== SAOUHSC_01670 (Cytidine deaminase) in Staphylococcus aureus ==

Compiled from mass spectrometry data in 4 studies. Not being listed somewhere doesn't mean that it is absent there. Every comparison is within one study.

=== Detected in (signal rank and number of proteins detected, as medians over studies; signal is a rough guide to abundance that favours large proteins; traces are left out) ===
- cultured cells: no. 1000 of 1600 (2 studies, 930 to 1100)

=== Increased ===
- monensin-resistant mutant 2 vs susceptible parent strain, in Staphylococcus aureus USA300 JE2 strains grown in Mueller-Hinton broth: 1.6× (n=2)
- monensin-resistant mutant 3 vs susceptible parent strain, in Staphylococcus aureus USA300 JE2 strains grown in Mueller-Hinton broth: 1.4× (n=2)
- monensin-resistant mutant 4 vs susceptible parent strain, in Staphylococcus aureus USA300 JE2 strains grown in Mueller-Hinton broth: 1.6× (n=2)

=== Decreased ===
- ciprofloxacin-resistant vs ciprofloxacin-sensitive strain, both in TSB medium, in ciprofloxacin-resistant Staphylococcus aureus (strain NCTC 8325 background) vs ciprofloxacin-sensitive Staphylococcus aureus (strain NCTC 8325 background): 2.2× (n=3)